Mus musculus Histone-lysine N-methyltransferase 2A (Kmt2a)

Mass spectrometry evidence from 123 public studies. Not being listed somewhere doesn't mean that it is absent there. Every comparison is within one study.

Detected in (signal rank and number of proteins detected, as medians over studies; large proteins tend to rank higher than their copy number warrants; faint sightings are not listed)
tendon; rank 160 of 2300 (1 study)
IMG microglial cells; rank 980 of 7300 (1 study)
Th17 cells; rank 980 of 6000 (1 study)
MH22a cells; rank 1200 of 6300 (1 study)
induced regulatory T cells; rank 980 of 3800 (1 study)
lymph node T cells; rank 1300 of 7000 (1 study)
cortical GFP-negative cells; rank 1300 of 4700 (1 study)
MutuDC cells; rank 1700 of 6400 (1 study)
brain endothelial cells; rank 1800 of 7200 (1 study)
cortical neurons (Mus musculus with West Nile virus); rank 1600 of 4800 (1 study)
frontal cortex; rank 1500 of 4200 (1 study)
Hepa 1-6 cells; rank 2100 of 7800 (1 study)
activated CD4+ T cells; rank 1700 of 4600 (2 studies, 1500 to 1800)
E0771 cells; rank 2000 of 6000 (1 study)
B cells; rank 2200 of 6800 (2 studies, 1600 to 2900)
lung tumor; rank 1900 of 4400 (1 study)
primary neurons; rank 2700 of 9200 (1 study)
naive CD4+ T cells; rank 1800 of 4200 (2 studies, 1800 to 1900)
astrocytes; rank 2300 of 6200 (1 study)
posterior presomitic mesoderm; rank 2600 of 7800 (1 study)
somites; rank 2700 of 7800 (1 study)
anterior presomitic mesoderm; rank 2700 of 7800 (1 study)
cortical neurons; rank 2400 of 6200 (4 studies, 1900 to 3700)
glomeruli; rank 3000 of 9700 (1 study)
spermatocytes; rank 2700 of 7000 (1 study)
peritoneal exudate cells; rank 2200 of 4700 (1 study)
forearm bone; rank 2600 of 6400 (1 study)
Th2 cells; rank 2800 of 7200 (2 studies, 2500 to 3100)
femur; rank 2700 of 6200 (1 study)
spleen B cells; rank 2600 of 5900 (2 studies, 2300 to 3000)
spermatogonia; rank 2800 of 5900 (2 studies, 2100 to 3500)
lung; rank 2700 of 5000 (3 studies, 2300 to 6500)
CD4+ T cells; rank 3200 of 7100 (5 studies, 1500 to 5400)
CGR8 cells; rank 3000 of 6000 (1 study)
activated B cells; rank 3400 of 7800 (2 studies, 3000 to 3900)
pelvis; rank 3100 of 6100 (1 study)
intestinal crypts; rank 2500 of 4100 (1 study)
peritoneal mast cells; rank 2700 of 4700 (1 study)
B16-F10 cells; rank 3400 of 7400 (1 study)
glomerulus; rank 2600 of 4000 (1 study)
CD8+ T cells; rank 3400 of 6900 (4 studies, 2500 to 4500)
embryonic fibroblasts; rank 3300 of 6400 (5 studies, 2500 to 4400)
brain; rank 3300 of 6400 (8 studies, middle half 1700 to 4000)
naive CD8+ T cells; rank 2900 of 4700 (2 studies, 2500 to 3300)
cytotoxic T cells; rank 3400 of 6600 (1 study)
embryonic stem cells; rank 3300 of 6100 (7 studies, 1800 to 4300)
blood progenitor cells; rank 3900 of 8300 (1 study)
hepatoma cells; rank 4000 of 8600 (1 study)
T cells; rank 3500 of 6800 (2 studies, 2000 to 5100)
ML-1 cells; rank 3800 of 7000 (1 study)
natural killer cells; rank 3100 of 4600 (1 study)
microglia; rank 3800 of 6700 (2 studies, 3100 to 4400)
forebrain excitatory neurons; rank 3200 of 4700 (1 study)
marginal zone B cells; rank 3400 of 4900 (1 study)
splenic marginal zone B cells; rank 3400 of 4900 (1 study)
bone marrow inflammatory monocytes; rank 3900 of 6700 (1 study)
spleen; rank 4100 of 7300 (2 studies, 2500 to 5700)
liver; rank 4500 of 8100 (2 studies, 1800 to 7300)
small intestine; rank 4200 of 6900 (1 study)
striatum; rank 4700 of 8300 (2 studies, 4300 to 5100)
pluripotent stem cells; rank 4600 of 7000 (1 study)
forebrain; rank 4800 of 7600 (1 study)
pancreas; rank 4900 of 7900 (1 study)
spinal cord macrophages; rank 5100 of 8400 (1 study)
cortex; rank 4700 of 6700 (1 study)
dorsal root ganglion; rank 5400 of 8800 (2 studies, 4600 to 6300)
thymus; rank 5300 of 8000 (1 study)
fibroblasts; rank 5400 of 7900 (1 study)
colon epithelial cells; rank 5300 of 7700 (1 study)
kidney; rank 7400 of 11000 (1 study)

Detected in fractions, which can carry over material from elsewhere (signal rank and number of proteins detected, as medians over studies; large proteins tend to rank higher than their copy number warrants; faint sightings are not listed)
cerebral cortex, synaptosomes; rank 400 of 8100 (1 study)
cerebral cortex, cytosol; rank 650 of 8200 (1 study)
striatum, synaptic membranes; rank 460 of 3000 (1 study)
forebrain excitatory neurons, nucleus; rank 400 of 2100 (1 study)
cerebellum, synaptic membranes; rank 550 of 3000 (1 study)
hippocampus, cytosol; rank 1000 of 7800 (1 study)
dermal microvascular endothelial cells, extracellular vesicles; rank 860 of 3300 (1 study)
pluripotent stem cells, chromatin; rank 1200 of 5600 (1 study)
embryonic stem cells, chromatin; rank 1200 of 4200 (3 studies, 650 to 1800)

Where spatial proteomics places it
nuclear chromatin; E14TG2a cells
chromatin; E14TG2a cells

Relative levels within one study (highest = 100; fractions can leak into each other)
dorsal spinal cord 100, dorsal root ganglion 6, paw skin 1
fractions of neural stem cells: nucleus 100, whole 25, cytosol 10

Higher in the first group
C2C12 mouse myotubes | T-cadherin siRNA vs control siRNA | 1.6x (n=4)
mouse embryonic fibroblasts and early iPSC colonies during reprogramming with Yamanaka factors | CYLD-deficient vs wild-type, day 4 of reprogramming | 1.7x (n=3)
immortalized mouse embryonic fibroblasts | Lonp1 siRNA knockdown (48 h) vs non-targeting siRNA | quantified only in LONP1 KD (n=3)
mouse embryonic stem cells (E14TG2a) differentiated towards epiblast-like cells | 48 h of epiblast-like cell induction vs untreated | 1.6x (n=4)
mouse embryonic stem cell-derived gastruloids | 120 h vs 0 h | quantified only in 120 h (n=3)
intestinal epithelial cells isolated from the colon of mice | wild-type Citrobacter rodentium infection vs uninfected | 1.6x (n=2)
RAW264.7-Dox-Cas9 mouse macrophage cells with Cas9 induced by doxycycline | Psmb7 knockout vs ROSA control knockout, both stimulated with LPS | 1.8x (n=3)
subcutaneous white adipose tissue of male C57BL/6J mice | cold (5 °C) vs thermoneutral (30 °C), 3 weeks | 2.7x (n=5)
in vitro-expanded IL-17-producing γδ T cells from mouse lymph nodes | IL-1β and IL-23 (psoriatic) vs IL-7 alone (homeostatic) | 1.5x (n=12)

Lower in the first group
primary B cells from mouse lymph nodes, activated in culture | LPS + IL-4 stimulation vs naive | 2.7x (n=3)
primary B cells from mouse lymph nodes | activated vs naive | 2.8x (n=3)
CD19+ B cells sorted from lymph nodes of adult C57BL/6 mice | LPS and IL-4 (24 h) vs naive | 1.8x (n=3)
B cells purified from lymph nodes of adult C57BL/6 mice | anti-IgM (40 h) vs naive | 1.8x (n=3)
B cells purified from lymph nodes of adult C57BL/6 mice | anti-IgM + anti-CD40 (40 h) vs naive | 1.5x (n=3)
Ly6C-high CD11b-low monocytes (homeostatic osteoclast precursors) sorted from bone marrow of mice | chronic inflammation vs control, in CD11b-low precursors | 2x (n=4)
EpCAM+ colonic epithelial cells sorted from distal colon of C57BL/6 mice | C. rodentium-attached vs non-attached cells, wild-type infection at 6 dpi | 1.3x (n=3)
cultured primary mouse mast cells | IgE and IL-4 vs untreated | 1.5x (n=4)
cultured primary mouse mast cells | IgE, IL-4 and IL-33 vs untreated | 2x (n=4)
sorted male germ cells from mouse testis | zygotene vs leptotene spermatocytes | 13x (n=3)

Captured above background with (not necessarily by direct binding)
cerebral cortex of E18.5 mouse embryos | anti-Menin pull-down vs control IgG pull-down | quantified only in Menin IP (n=2)
streptavidin pull-downs of nuclear lysates from mouse embryonic stem cells expressing BASU-tagged constructs | CBX7 reader-BASU pull-down vs nuclear BASU alone | 2.1x (n=4)
streptavidin pull-downs of nuclear lysates from mouse embryonic stem cells expressing BASU-tagged constructs | CBX7-TAF3 dual reader-BASU pull-down vs nuclear BASU alone | 2.5x (n=4)
streptavidin pull-downs of nuclear lysates from mouse embryonic stem cells expressing BASU-tagged constructs | TAF3 reader-BASU pull-down vs nuclear BASU alone | 5.3x (n=4)
mitotic lysate pellet of metaphase-arrested mouse E14Tg2a embryonic stem cells | flow-sorted mitotic chromosomes vs mitotic lysate pellet | 4.7x (n=3)
streptavidin pull-downs of biotinylated proteins from S-phase synchronized mouse NIH3T3 cells | POLE3-TurboID pull-down vs control | quantified only in POLE3 (n=2)

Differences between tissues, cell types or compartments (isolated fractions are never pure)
Mus musculus synaptic membranes | cerebellum vs hippocampus, males | 3.8x higher (n=4)
Mus musculus | GFP-positive interneurons vs GFP-negative cells, both sham | 1.7x lower (n=6)
Mus musculus | dorsal spinal cord vs dorsal root ganglia | 18x higher (n=6)
mouse neural stem cells | nucleus vs whole cell input | 4.1x higher (n=4)
mouse neural stem cells | nucleus vs cytosol | 9.2x higher (n=4)

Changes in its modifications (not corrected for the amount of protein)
S1053 phosphorylation (P55200): mouse Ba/F3 pro-B cells expressing JAK2 | EPO vs untreated, wild-type JAK2 | 2x lower (n=4)
S1053 phosphorylation (P55200): hippocampus of adult male C57BL/6N mice | pilocarpine-induced status epilepticus vs mock treatment, both 4 h after, diazepam given to both | 1.4x higher (n=4)
S1111 phosphorylation (P55200): mouse Ba/F3 pro-B cells expressing JAK2 | ruxolitinib and EPO vs EPO alone, wild-type JAK2 | 1.7x higher (n=4)
S1112 and/or S1116 phosphorylation (P55200): mouse Ba/F3 pro-B cells expressing JAK2 | ruxolitinib and EPO vs EPO alone, wild-type JAK2 | 1.7x higher (n=4)
S1112 and/or S1116 phosphorylation (P55200): mouse Ba/F3 pro-B cells expressing JAK2 V617F | Ybx1 shRNA knockdown vs non-targeting shRNA | 2.1x higher (n=4)
S1233 phosphorylation (P55200): Erk1-knockout, Erk2-null mouse embryonic stem cells expressing analogue-sensitive Erk2 Q103A and inducible cRAF-ErT2 | 4OHT induction of cRAF-ErT2 (2 h) vs non-induced, both with DMSO | 2.2x higher (n=3)
S1233 phosphorylation (P55200): Erk1-knockout, Erk2-null mouse embryonic stem cells expressing analogue-sensitive Erk2 Q103A and inducible cRAF-ErT2 | 1-NM-PP1 vs DMSO pretreatment, both with 4OHT induction | 2.1x lower (n=3)
S179 phosphorylation (P55200): ULK1/ULK2 double knockout mouse embryonic fibroblasts | HBSS starvation (1 h) vs fed DMEM, in ULK1-re-expressing cells | 2x lower (n=5)
S195 phosphorylation (P55200): ULK1/ULK2 double knockout mouse embryonic fibroblasts | HBSS starvation (1 h) vs fed DMEM, in ULK1-re-expressing cells | 2x lower (n=5)
S2152 phosphorylation (P55200): mouse Ba/F3 pro-B cells expressing JAK2 V617F | Ybx1 shRNA knockdown vs non-targeting shRNA | 3.4x lower (n=4)
S2194 phosphorylation (UID106971): mouse IB10 embryonic stem cells | 0.1 Gy X-rays vs unirradiated, 24 h after irradiation | 1.8x higher (n=6)
S2197 phosphorylation (P55200): ULK1/ULK2 double knockout mouse embryonic fibroblasts | HBSS starvation (1 h) vs fed DMEM, in ULK1-re-expressing cells | 2.6x lower (n=5)
S2197 phosphorylation (P55200): Erk1-knockout, Erk2-null mouse embryonic stem cells expressing analogue-sensitive Erk2 Q103A and inducible cRAF-ErT2 | 4OHT induction of cRAF-ErT2 (2 h) vs non-induced, both with DMSO | 1.7x higher (n=3)
S2197 phosphorylation (P55200): Erk1-knockout, Erk2-null mouse embryonic stem cells expressing analogue-sensitive Erk2 Q103A and inducible cRAF-ErT2 | 1-NM-PP1 vs DMSO pretreatment, both with 4OHT induction | 1.8x lower (n=3)
S2202 phosphorylation (P55200): mouse Ba/F3 pro-B cells expressing JAK2 | ruxolitinib and EPO vs EPO alone, wild-type JAK2 | 3.6x lower (n=4)
S2202 phosphorylation (P55200): Erk1-knockout, Erk2-null mouse embryonic stem cells expressing analogue-sensitive Erk2 Q103A and inducible cRAF-ErT2 | 4OHT induction of cRAF-ErT2 (2 h) vs non-induced, both with DMSO | 1.5x higher (n=3)
S2202 phosphorylation (P55200): Erk1-knockout, Erk2-null mouse embryonic stem cells expressing analogue-sensitive Erk2 Q103A and inducible cRAF-ErT2 | 1-NM-PP1 vs DMSO pretreatment, both with 4OHT induction | 1.7x lower (n=3)
S2560 phosphorylation (P55200): mouse Ba/F3 pro-B cells expressing JAK2 | ruxolitinib and EPO vs EPO alone, wild-type JAK2 | 1.5x higher (n=4)
S277 phosphorylation (P55200): mouse Ba/F3 pro-B cells expressing JAK2 V617F | Ybx1 shRNA knockdown vs non-targeting shRNA | 1.7x lower (n=4)
S2934 phosphorylation (P55200): mouse Ba/F3 pro-B cells expressing JAK2 | JAK2 V617F vs wild-type JAK2, both untreated | quantified only in V617F untreated (n=4)
S3032 phosphorylation (P55200): mouse Ba/F3 pro-B cells expressing JAK2 | JAK2 V617F vs wild-type JAK2, both untreated | 3.4x higher (n=4)
S3032 phosphorylation (P55200): mouse NMuMG mammary epithelial cells stably expressing the indicated construct | Fgfr2 lacking exon 18 vs full-length Fgfr2 | quantified only in Fgfr2-dE18 (n=4)
S3510 phosphorylation (P55200): mouse Ba/F3 pro-B cells expressing JAK2 V617F | Ybx1 shRNA knockdown vs non-targeting shRNA | 1.6x higher (n=4)
S3514 phosphorylation (P55200): mouse Ba/F3 pro-B cells expressing JAK2 V617F | Ybx1 shRNA knockdown vs non-targeting shRNA | 1.6x higher (n=4)
S516 phosphorylation (P55200): mouse Ba/F3 pro-B cells expressing JAK2 | JAK2 V617F vs wild-type JAK2, both untreated | 1.7x higher (n=4)
S516 phosphorylation (P55200): mouse Ba/F3 pro-B cells expressing JAK2 | EPO vs untreated, wild-type JAK2 | 1.7x higher (n=4)
S516 phosphorylation (P55200): mouse Ba/F3 pro-B cells expressing JAK2 | ruxolitinib and EPO vs EPO alone, wild-type JAK2 | 1.8x lower (n=4)
S530 phosphorylation (P55200): isolated pancreatic islets of mice | norepinephrine (30 min) vs untreated | 1.3x lower (n=3)
S740 phosphorylation (P55200): ULK1/ULK2 double knockout mouse embryonic fibroblasts | HBSS starvation (1 h) vs fed DMEM, in ULK1-re-expressing cells | 1.6x lower (n=5)
S740 phosphorylation (P55200): Erk1-knockout, Erk2-null mouse embryonic stem cells expressing analogue-sensitive Erk2 Q103A and inducible cRAF-ErT2 | 4OHT induction of cRAF-ErT2 (2 h) vs non-induced, both with DMSO | 1.5x higher (n=3)